DHRS7B, Dehydrogenase/reductase 7B in Canis lupus

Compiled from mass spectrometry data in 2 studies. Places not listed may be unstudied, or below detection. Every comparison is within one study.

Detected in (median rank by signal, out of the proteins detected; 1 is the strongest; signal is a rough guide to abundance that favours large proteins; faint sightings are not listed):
endothelial colony-forming cells [#4700 of 7200 (1 study)]

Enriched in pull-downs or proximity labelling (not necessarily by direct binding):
claudin 1 pull-down vs GFP alone, in anti-GFP pull-downs from MDCK-C7 cells expressing tagged human claudins or GFP: 3.1× (n=4)
claudin 10b pull-down vs GFP alone, in anti-GFP pull-downs from MDCK-C7 cells expressing tagged human claudins or GFP: 2.3× (n=4)
claudin 14 pull-down vs GFP alone, in anti-GFP pull-downs from MDCK-C7 cells expressing tagged human claudins or GFP: 3.3× (n=4)
claudin 15 pull-down vs GFP alone, in anti-GFP pull-downs from MDCK-C7 cells expressing tagged human claudins or GFP: 4.2× (n=4); this study has 5 more such comparisons